# Caenorhabditis elegans prp-31 (U4/U6 small nuclear ribonucleoprotein Prp31) [Q9N592]

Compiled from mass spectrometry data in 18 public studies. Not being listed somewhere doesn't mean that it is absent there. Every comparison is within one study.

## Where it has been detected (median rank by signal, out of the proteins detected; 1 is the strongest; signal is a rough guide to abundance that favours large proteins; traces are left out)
young adult	#1800 of 5200 (2 studies, 1600 to 1900)
gonad	#1400 of 2500 (1 study)
whole organism	#1900 of 4100 (6 studies, 1000 to 3000)
whole animal	#2100 of 5000 (3 studies, 2100 to 2500)
whole body	#2700 of 5100 (4 studies, 2200 to 3500)

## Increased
day 6 vs day 0, wild type — insoluble protein aggregates from Caenorhabditis elegans — 1.7× (n=3)
added Hsp16.2 vs no added chaperone — insoluble fraction of lysate from non-synchronized hsp-17 deletion Caenorhabditis elegans heated at 37 °C — 2× (n=4)
added Sip1 vs no added chaperone — insoluble fraction of lysate from non-synchronized hsp-17 deletion Caenorhabditis elegans heated at 37 °C — 1.9× (n=4)

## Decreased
added Hsp17 vs no added chaperone — soluble fraction of lysate from non-synchronized hsp-17 deletion Caenorhabditis elegans heated at 37 °C — 1.7× (n=4)

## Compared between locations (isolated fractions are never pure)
gonad vs intestine, single-worm tissue — Caenorhabditis elegans — 5.9× higher (n=6)
gonad vs intestine, tissue pooled from five worms — Caenorhabditis elegans — 3.2× higher (n=4)